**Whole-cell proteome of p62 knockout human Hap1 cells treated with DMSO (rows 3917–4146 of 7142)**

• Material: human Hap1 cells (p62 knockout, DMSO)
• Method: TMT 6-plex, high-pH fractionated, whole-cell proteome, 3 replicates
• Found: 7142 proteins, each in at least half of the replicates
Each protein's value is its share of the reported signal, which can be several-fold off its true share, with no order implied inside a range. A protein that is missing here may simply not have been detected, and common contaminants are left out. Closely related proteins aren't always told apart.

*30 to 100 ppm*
• ABCC5 – ATP-binding cassette sub-family C member 5
• ABCD1 – ATP-binding cassette sub-family D member 1
• ABCD4 – Lysosomal cobalamin transporter ABCD4
• ACD – Adrenocortical dysplasia protein homolog
• ADISSP – Adipose-secreted signaling protein
• ALDH4A1 – Delta-1-pyrroline-5-carboxylate dehydrogenase, mitochondrial
• ANKMY2 – Ankyrin repeat and MYND domain-containing protein 2
• ANKRD46 – Ankyrin repeat domain-containing protein 46
• AP3S1 – AP-3 complex subunit sigma-1
• ARHGAP11A – Rho GTPase-activating protein 11A
• ARID2 – AT-rich interactive domain-containing protein 2
• ARID4B – AT-rich interactive domain-containing protein 4B
• ARL14EP – ARL14 effector protein
• ARL6IP6 – ADP-ribosylation factor-like protein 6-interacting protein 6
• ARMH3 – Armadillo-like helical domain-containing protein 3
• ARRB2 – Beta-arrestin-2
• AS3MT – Arsenite methyltransferase
• ASDURF – ASNSD1 upstream open reading frame protein
• ATG9A – Autophagy-related protein 9A
• ATP5F1D – ATP synthase F(1) complex subunit delta, mitochondrial
• AUH – Methylglutaconyl-CoA hydratase, mitochondrial
• BAZ2B – Bromodomain adjacent to zinc finger domain protein 2B
• BRF1 – Transcription factor IIIB 90 kDa subunit
• BRMS1L – Breast cancer metastasis-suppressor 1-like protein
• CBX1 – Chromobox protein homolog 1
• CD151 – CD151 antigen
• CD99 – CD99 antigen
• CDCA5 – Sororin
• CDK6 – Cyclin-dependent kinase 6
• CDK8 – Cyclin-dependent kinase 8
• CERS6 – Ceramide synthase 6
• CIAO2B – Cytosolic iron-sulfur assembly component 2B
• CIRBP – Cold-inducible RNA-binding protein
• CLSPN – Claspin
• CMSS1 – Protein CMSS1
• CNOT4 – CCR4-NOT transcription complex subunit 4
• CNOT7 – CCR4-NOT transcription complex subunit 7
• COL2A1 – Collagen alpha-1(II) chain
• COL6A1 – Collagen alpha-1(VI) chain
• COMMD8 – COMM domain-containing protein 8
• CRBN – Protein cereblon
• CTU2 – Cytoplasmic tRNA 2-thiolation protein 2
• CUEDC2 – CUE domain-containing protein 2
• CWF19L2 – CWF19-like protein 2
• DCAF11 – DDB1- and CUL4-associated factor 11
• DCAKD – Dephospho-CoA kinase domain-containing protein
• DCP1A – mRNA-decapping enzyme 1A
• DMAC2 – Distal membrane-arm assembly complex protein 2
• DNAJC10 – DnaJ homolog subfamily C member 10
• DUS1L – tRNA-dihydrouridine(16/17) synthase [NAD(P)(+)]-like
• DVL3 – Segment polarity protein dishevelled homolog DVL-3
• EBP – 3-beta-hydroxysteroid-Delta(8),Delta(7)-isomerase
• EED – Polycomb protein EED
• EFR3A – Protein EFR3 homolog A
• ELAVL2/ELAVL4 – ELAV-like protein 2
• ELF2 – ETS-related transcription factor Elf-2
• ELMO2 – Engulfment and cell motility protein 2
• EMC6 – ER membrane protein complex subunit 6
• EPHB4 – Ephrin type-B receptor 4
• ERG28 – Ergosterol biosynthetic protein 28 homolog
• ERI3 – ERI1 exoribonuclease 3
• FAM171A1 – Protein FAM171A1
• FAM219A – Protein FAM219A
• FASTKD5 – FAST kinase domain-containing protein 5, mitochondrial
• FBXW11 – F-box/WD repeat-containing protein 11
• FGFR1 – Fibroblast growth factor receptor 1
• FGFR2 – Fibroblast growth factor receptor 2
• FKBP1A – Peptidyl-prolyl cis-trans isomerase FKBP1A
• FYTTD1 – UAP56-interacting factor
• GDPD1 – Lysophospholipase D GDPD1
• GGA2 – ADP-ribosylation factor-binding protein GGA2
• GINS2 – DNA replication complex GINS protein PSF2
• GNB4 – Guanine nucleotide-binding protein subunit beta-4
• GNPTAB – N-acetylglucosamine-1-phosphotransferase subunits alpha/beta
• GPC1 – Glypican-1
• GRN – Progranulin
• GTPBP10 – GTP-binding protein 10
• HAX1 – HCLS1-associated protein X-1
• HDAC9 – Histone deacetylase 9
• HDHD5 – Haloacid dehalogenase-like hydrolase domain-containing 5
• HERC2 – E3 ubiquitin-protein ligase HERC2
• HINT2 – Adenosine 5'-monophosphoramidase HINT2
• HINT3 – Adenosine 5'-monophosphoramidase HINT3
• HLA-C – HLA class I histocompatibility antigen, C alpha chain
• HSPA13 – Heat shock 70 kDa protein 13
• IFT25 – Intraflagellar transport protein 25 homolog
• ITM2B – Integral membrane protein 2B
• ITPR1 – Inositol 1,4,5-trisphosphate-gated calcium channel ITPR1
• KPNA4 – Importin subunit alpha-3
• LACTB2 – Endoribonuclease LACTB2
• LCOR – Ligand-dependent corepressor
• LDAH – Lipid droplet-associated hydrolase
• LLPH – Protein LLP homolog
• LPCAT3 – Lysophospholipid acyltransferase 5
• LSM3 – U6 snRNA-associated Sm-like protein LSm3
• LYRM7 – Complex III assembly factor LYRM7
• MCAT – Malonyl-CoA-acyl carrier protein transacylase, mitochondrial
• MCCC2 – Methylcrotonoyl-CoA carboxylase beta chain, mitochondrial
• MED18 – Mediator of RNA polymerase II transcription subunit 18
• MED22 – Mediator of RNA polymerase II transcription subunit 22
• MGA – MAX gene-associated protein
• MICAL3 – [F-actin]-monooxygenase MICAL3
• MICU2 – Calcium uptake protein 2, mitochondrial
• MIS18BP1 – Mis18-binding protein 1
• MPI – Mannose-6-phosphate isomerase
• MPST – 3-mercaptopyruvate sulfurtransferase
• MRM3 – rRNA methyltransferase 3, mitochondrial
• MRPL19 – Large ribosomal subunit protein bL19m
• MRPL22 – Large ribosomal subunit protein uL22m
• MRPL38 – Large ribosomal subunit protein mL38
• MRPL43 – Large ribosomal subunit protein mL43
• MRPL45 – Large ribosomal subunit protein mL45
• MRPS12 – Small ribosomal subunit protein uS12m
• MRPS25 – Small ribosomal subunit protein mS25
• MYL1/MYL3 – Myosin light chain 1/3, skeletal muscle isoform
• NARS2 – Asparaginyl-tRNA synthetase
• NAV1 – Neuron navigator 1
• NCBP2 – Nuclear cap-binding protein subunit 2
• NCK1 – SH2/SH3 adapter protein NCK1
• NCK2 – Cytoplasmic protein NCK2
• NDUFA4 – Cytochrome c oxidase subunit NDUFA4
• NDUFB3 – NADH dehydrogenase [ubiquinone] 1 beta subcomplex subunit 3
• NUDT16L1 – Tudor-interacting repair regulator protein
• NUP43 – Nucleoporin Nup43
• ODF2 – Outer dense fiber protein 2
• OPA3 – Optic atrophy 3 protein
• ORC4 – Origin recognition complex subunit 4
• OSBPL9 – Oxysterol-binding protein-related protein 9
• OSGEP – tRNA N6-adenosine threonylcarbamoyltransferase
• OSTF1 – Osteoclast-stimulating factor 1
• OTUD5 – OTU domain-containing protein 5
• OTX2 – Homeobox protein OTX2
• PARL – Presenilin-associated rhomboid-like protein, mitochondrial
• PATL1 – Protein PAT1 homolog 1
• PBX2 – Pre-B-cell leukemia transcription factor 2
• PDCD6 – Programmed cell death protein 6
• PDE8A – High affinity cAMP-specific and IBMX-insensitive 3',5'-cyclic phosphodiesterase 8A
• PHKA2 – Phosphorylase b kinase regulatory subunit alpha, liver isoform
• PHLDB1 – Pleckstrin homology-like domain family B member 1
• PHRF1 – PHD and RING finger domain-containing protein 1
• PIAS4 – E3 SUMO-protein ligase PIAS4
• PIGG – GPI ethanolamine phosphate transferase 2, catalytic subunit
• PIP4K2B – Phosphatidylinositol 5-phosphate 4-kinase type-2 beta
• PJA2 – E3 ubiquitin-protein ligase Praja-2
• PLXNC1 – Plexin-C1
• POLR2M – DNA-directed RNA polymerase II subunit GRINL1A
• POLR3K – DNA-directed RNA polymerase III subunit RPC10
• PPP1R14B – Protein phosphatase 1 regulatory subunit 14B
• PRKAG1 – 5'-AMP-activated protein kinase subunit gamma-1
• PROCR – Endothelial protein C receptor
• PROSER2 – Proline and serine-rich protein 2
• PRR11 – Proline-rich protein 11
• PSMG4 – Proteasome assembly chaperone 4
• PSRC1 – Proline/serine-rich coiled-coil protein 1
• PTAR1 – Protein prenyltransferase alpha subunit repeat-containing protein 1
• PXK – PX domain-containing protein kinase-like protein
• RAB33B – Ras-related protein Rab-33B
• RALGAPB – Ral GTPase-activating protein subunit beta
• RANBP10 – Ran-binding protein 10
• RANBP6 – Ran-binding protein 6
• RBM15B – Putative RNA-binding protein 15B
• RNASET2 – Ribonuclease T2
• RNF169 – E3 ubiquitin-protein ligase RNF169
• RNF220 – E3 ubiquitin-protein ligase RNF220
• RPAP1 – RNA polymerase II-associated protein 1
• RPL26L1 – Ribosomal protein uL24-like
• RRAGA/RRAGB – Ras-related GTP-binding protein A
• RRAS – Ras-related protein R-Ras
• RWDD4 – RWD domain-containing protein 4
• SAP30BP – SAP30-binding protein
• SAR1B – Small COPII coat GTPase SAR1B
• SC5D – Lathosterol oxidase
• SEC61A2 – Protein transport protein Sec61 subunit alpha isoform 2
• SELENOH – Selenoprotein H
• SELENOK – Selenoprotein K
• SERPINB1 – Leukocyte elastase inhibitor
• SLC25A17 – Peroxisomal membrane protein PMP34
• SMAD2 – Mothers against decapentaplegic homolog 2
• SMC5 – Structural maintenance of chromosomes protein 5
• SMN1 – Survival motor neuron protein
• SMTN – Smoothelin
• SNRPB2 – U2 small nuclear ribonucleoprotein B''
• SNX18 – Sorting nexin-18
• SOX13 – Transcription factor SOX-13
• SP1 – Transcription factor Sp1
• SPATS2L – SPATS2-like protein
• SPCS1 – Signal peptidase complex subunit 1
• SPINDOC – Spindlin interactor and repressor of chromatin-binding protein
• SRC – Proto-oncogene tyrosine-protein kinase Src
• SSNA1 – Microtubule nucleation factor SSNA1
• STAM2 – Signal transducing adapter molecule 2
• STEAP3 – Metalloreductase STEAP3
• STK11IP – Serine/threonine-protein kinase 11-interacting protein
• STX10 – Syntaxin-10
• STX12 – Syntaxin-12
• STX4 – Syntaxin-4
• SUMO1 – Small ubiquitin-related modifier 1
• SUPT4H1 – Transcription elongation factor SPT4
• SUZ12 – Polycomb protein SUZ12
• TBCC – Tubulin-specific chaperone C
• TDRD3 – Tudor domain-containing protein 3
• TEAD1/TEAD3 – Transcriptional enhancer factor TEF-1
• TMEM11 – Transmembrane protein 11, mitochondrial
• TMEM164 – Transmembrane protein 164
• TMEM230 – Transmembrane protein 230
• TMEM259 – Membralin
• TMUB2 – Transmembrane and ubiquitin-like domain-containing protein 2
• TOP3A – DNA topoisomerase 3-alpha
• TRA2A – Transformer-2 protein homolog alpha
• TRIM26 – Tripartite motif-containing protein 26
• TRIM5 – Tripartite motif-containing protein 5
• TSC22D2 – TSC22 domain family protein 2
• TSPAN13 – Tetraspanin-13
• TWSG1 – Twisted gastrulation protein homolog 1
• TXNDC15 – Thioredoxin domain-containing protein 15
• UAP1L1 – UDP-N-acetylhexosamine pyrophosphorylase-like protein 1
• UBL7 – Ubiquitin-like protein 7
• VAMP2 – Vesicle-associated membrane protein 2
• VANGL1 – Vang-like protein 1
• VARS2 – Valine--tRNA ligase, mitochondrial
• VAV2 – Guanine nucleotide exchange factor VAV2
• VPS33A – Vacuolar protein sorting-associated protein 33A
• WNK2 – Serine/threonine-protein kinase WNK2
• WWTR1 – WW domain-containing transcription regulator protein 1
• ZDHHC3 – Palmitoyltransferase ZDHHC3
• ZFHX4 – Zinc finger homeobox protein 4
• ZFYVE16 – Zinc finger FYVE domain-containing protein 16
• ZHX1 – Zinc fingers and homeoboxes protein 1
• ZNF146 – Zinc finger protein OZF
• ZNF318 – Zinc finger protein 318